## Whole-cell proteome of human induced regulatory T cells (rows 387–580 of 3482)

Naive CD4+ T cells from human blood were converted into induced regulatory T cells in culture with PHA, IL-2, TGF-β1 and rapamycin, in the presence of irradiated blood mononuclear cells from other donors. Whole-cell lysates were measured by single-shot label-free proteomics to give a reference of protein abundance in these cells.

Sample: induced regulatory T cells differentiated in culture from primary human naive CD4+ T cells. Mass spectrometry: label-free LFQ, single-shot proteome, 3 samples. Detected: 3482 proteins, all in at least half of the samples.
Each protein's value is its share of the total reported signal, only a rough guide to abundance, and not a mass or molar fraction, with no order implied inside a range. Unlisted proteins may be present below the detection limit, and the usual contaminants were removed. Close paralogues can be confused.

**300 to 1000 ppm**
gene name	protein
ABRACL	Costars family protein ABRACL
ACAT1	Acetyl-CoA acetyltransferase, mitochondrial
ACLY	ATP-citrate synthase
ADAR	Double-stranded RNA-specific adenosine deaminase
ADH5	Alcohol dehydrogenase class-3
AIP	AH receptor-interacting protein
AK2	Adenylate kinase 2, mitochondrial
AKR1A1	Aldo-keto reductase family 1 member A1
AKR1B1	Aldo-keto reductase family 1 member B1
ALDH9A1	4-trimethylaminobutyraldehyde dehydrogenase
ANP32E	Acidic leucine-rich nuclear phosphoprotein 32 family member E
AP2B1	AP-2 complex subunit beta
API5	Apoptosis inhibitor 5
ARHGAP45	Rho GTPase-activating protein 45
ARL6IP5	PRA1 family protein 3
ARPC5	Actin-related protein 2/3 complex subunit 5
ATP5PD	ATP synthase peripheral stalk subunit d, mitochondrial
BANF1	Barrier-to-autointegration factor
CAB39	Calcium-binding protein 39
CAD	Multifunctional protein CAD
CCAR2	Cell cycle and apoptosis regulator protein 2
CHD4	Chromodomain-helicase-DNA-binding protein 4
CNN2	Calponin-2
CPNE1	Copine-1
CSK	Tyrosine-protein kinase CSK
CTSB	Cathepsin B
CTSD	Cathepsin D
CYB5R3	NADH-cytochrome b5 reductase 3
CYRIB	CYFIP-related Rac1 interactor B
DAZAP1	DAZ-associated protein 1
DBI	Acyl-CoA-binding protein
DBNL	Drebrin-like protein
DCTN1	Dynactin subunit 1
DDB1	DNA damage-binding protein 1
DECR1	2,4-dienoyl-CoA reductase [(3E)-enoyl-CoA-producing], mitochondrial
DHX15	ATP-dependent RNA helicase DHX15
DIAPH1	Protein diaphanous homolog 1
DNM2	Dynamin-2
DOCK10	Dedicator of cytokinesis protein 10
DUT	Deoxyuridine 5'-triphosphate nucleotidohydrolase, mitochondrial
ECH1	Delta(3,5)-Delta(2,4)-dienoyl-CoA isomerase, mitochondrial
ECHS1	Enoyl-CoA hydratase, mitochondrial
EFHD2	EF-hand domain-containing protein D2
EFTUD2	116 kDa U5 small nuclear ribonucleoprotein component
EHD1	EH domain-containing protein 1
EIF2S3/EIF2S3B	Eukaryotic translation initiation factor 2 subunit 3
EIF3B	Eukaryotic translation initiation factor 3 subunit B
EIF3F	Eukaryotic translation initiation factor 3 subunit F
EIF3L	Eukaryotic translation initiation factor 3 subunit L
EIF4A3	Eukaryotic initiation factor 4A-III
EIF4G1	Eukaryotic translation initiation factor 4 gamma 1
ELAVL1	ELAV-like protein 1
ENO2	Gamma-enolase
ERH	Enhancer of rudimentary homolog
ETFB	Electron transfer flavoprotein subunit beta
FASN	Fatty acid synthase
FERMT3	Fermitin family homolog 3
G3BP1	Ras GTPase-activating protein-binding protein 1
G6PD	Glucose-6-phosphate 1-dehydrogenase
GARS1	Glycine--tRNA ligase
GART	Trifunctional purine biosynthetic protein adenosine-3
GBP5	Guanylate-binding protein 5
GCN1	Stalled ribosome sensor GCN1
GLO1	Lactoylglutathione lyase
GLOD4	Glyoxalase domain-containing protein 4
GLS	Glutaminase kidney isoform, mitochondrial
GSR	Glutathione reductase, mitochondrial
GSTK1	Glutathione S-transferase kappa 1
H1-3	Histone H1.3
HADHB	Trifunctional enzyme subunit beta, mitochondrial
HDGF	Hepatoma-derived growth factor
HMGA1	High mobility group protein HMG-I/HMG-Y
HNRNPA0	Heterogeneous nuclear ribonucleoprotein A0
HNRNPAB	Heterogeneous nuclear ribonucleoprotein A/B
HNRNPDL	Heterogeneous nuclear ribonucleoprotein D-like
HNRNPH3	Heterogeneous nuclear ribonucleoprotein H3
HNRNPUL1	Heterogeneous nuclear ribonucleoprotein U-like protein 1
HSPA4	Heat shock 70 kDa protein 4
IDH3A	Isocitrate dehydrogenase [NAD] subunit alpha, mitochondrial
IPO5	Importin-5
KHDRBS1	KH domain-containing, RNA-binding, signal transduction-associated protein 1
KTN1	Kinectin
LAP3	Cytosol aminopeptidase
LASP1	LIM and SH3 domain protein 1
LBR	Delta(14)-sterol reductase LBR
LRRFIP1	Leucine-rich repeat flightless-interacting protein 1
LUC7L2	Putative RNA-binding protein Luc7-like 2
MACF1	Microtubule actin crosslinking factor 1
MAP2K1	Dual specificity mitogen-activated protein kinase kinase 1
MAP4	Microtubule-associated protein 4
MCM2	DNA replication licensing factor MCM2
MCM5	DNA replication licensing factor MCM5
MKI67	Proliferation marker protein Ki-67
MT-CO2	Cytochrome c oxidase subunit 2
MTA2	Metastasis-associated protein MTA2
NAMPT	Nicotinamide phosphoribosyltransferase
NAP1L1	Nucleosome assembly protein 1-like 1
NDUFA13	NADH dehydrogenase [ubiquinone] 1 alpha subcomplex subunit 13
NDUFS1	NADH-ubiquinone oxidoreductase 75 kDa subunit, mitochondrial
NFKB1	Nuclear factor NF-kappa-B p105 subunit
NFKB2	Nuclear factor NF-kappa-B p100 subunit
NHERF1	Na(+)/H(+) exchange regulatory cofactor NHE-RF1
NPEPPS	Puromycin-sensitive aminopeptidase
NUDC	Nuclear migration protein nudC
OGDH	2-oxoglutarate dehydrogenase complex component E1
OTUB1	Ubiquitin thioesterase OTUB1
PAICS	Bifunctional phosphoribosylaminoimidazole carboxylase/phosphoribosylaminoimidazole succinocarboxamide synthetase
PAK2	Serine/threonine-protein kinase PAK 2
PDIA4	Protein disulfide-isomerase A4
PDIA6	Protein disulfide-isomerase A6
PFKL	ATP-dependent 6-phosphofructokinase, liver type
PFKP	ATP-dependent 6-phosphofructokinase, platelet type
PPA1	Inorganic pyrophosphatase
PPP1R18	Phostensin
PRDX3	Thioredoxin-dependent peroxide reductase, mitochondrial
PRDX5	Peroxiredoxin-5, mitochondrial
PRKCSH	Glucosidase 2 subunit beta
PRPF19	Pre-mRNA-processing factor 19
PRPS1	Ribose-phosphate pyrophosphokinase 1
PSAP	Prosaposin
PSIP1	PC4 and SFRS1-interacting protein
PSMA3	Proteasome subunit alpha type-3
PSMA4	Proteasome subunit alpha type-4
PSMA7/PSMA8	Proteasome subunit alpha type-7
PSMB2	Proteasome subunit beta type-2
PSMB8	Proteasome subunit beta type-8
PSMC2	26S proteasome regulatory subunit 7
PSMC4	26S proteasome regulatory subunit 6B
PSMC6	26S proteasome regulatory subunit 10B
PSMD1	26S proteasome non-ATPase regulatory subunit 1
PSMD11	26S proteasome non-ATPase regulatory subunit 11
RAB1B/RAB1C	Ras-related protein Rab-1B
RALY	RNA-binding protein Raly
RANBP1	Ran-specific GTPase-activating protein
RANGAP1	Ran GTPase-activating protein 1
RAP1B/RAP1BL	Ras-related protein Rap-1b
RBM14	RNA-binding protein 14
RECQL	ATP-dependent DNA helicase Q1
RPL11	Large ribosomal subunit protein uL5
RPL13A/RPL13AP3	Large ribosomal subunit protein uL13
RPL18A	Large ribosomal subunit protein eL20
RPL26	Large ribosomal subunit protein uL24
RPL28	Large ribosomal subunit protein eL28
RPL29	Large ribosomal subunit protein eL29
RPL30	Large ribosomal subunit protein eL30
RPL31	Large ribosomal subunit protein eL31
RPL34	Large ribosomal subunit protein eL34
RPS10	Small ribosomal subunit protein eS10
RPS15A	Small ribosomal subunit protein uS8
RPS17	Small ribosomal subunit protein eS17
RPS21	Small ribosomal subunit protein eS21
RPS26/RPS26P11	Small ribosomal subunit protein eS26
RPS27	Small ribosomal subunit protein eS27
RPS7	Small ribosomal subunit protein eS7
RTCB	RNA-splicing ligase RtcB homolog
SARNP	SAP domain-containing ribonucleoprotein
SEPTIN2	Septin-2
SF3B2	Splicing factor 3B subunit 2
SF3B3	Splicing factor 3B subunit 3
SLC25A3	Solute carrier family 25 member 3
SMC3	Structural maintenance of chromosomes protein 3
SNRPD1	Small nuclear ribonucleoprotein Sm D1
SRI	Sorcin
SRP14	Signal recognition particle 14 kDa protein
SRRT	Serrate RNA effector molecule homolog
SRSF2	Serine/arginine-rich splicing factor 2
SRSF7	Serine/arginine-rich splicing factor 7
SSB	Lupus La protein
SSBP1	Single-stranded DNA-binding protein, mitochondrial
ST13/ST13P4/ST13P5	Hsc70-interacting protein
STAT5A	Signal transducer and activator of transcription 5A
STK4	Serine/threonine-protein kinase 4
SUCLG2	Succinate--CoA ligase [GDP-forming] subunit beta, mitochondrial
SUMO2	Small ubiquitin-related modifier 2
SUN2	SUN domain-containing protein 2
SUPT16H	FACT complex subunit SPT16
TAP1	Antigen peptide transporter 1
TAP2	Antigen peptide transporter 2
THRAP3	Thyroid hormone receptor-associated protein 3
TUBA4A	Tubulin alpha-4A chain
TUBB8	Tubulin beta-8 chain
TWF2	Twinfilin-2
U2AF1	Splicing factor U2AF 35 kDa subunit
UBE2I	SUMO-conjugating enzyme UBC9
UBTF	Nucleolar transcription factor 1
UGP2	UTP--glucose-1-phosphate uridylyltransferase
UQCRC1	Cytochrome b-c1 complex subunit 1, mitochondrial
UQCRC2	Cytochrome b-c1 complex subunit 2, mitochondrial
VARS1	Valine--tRNA ligase
VASP	Vasodilator-stimulated phosphoprotein
VPS35	Vacuolar protein sorting-associated protein 35
XPO1	Exportin-1
YARS1	Tyrosine--tRNA ligase, cytoplasmic
ZAP70	Tyrosine-protein kinase ZAP-70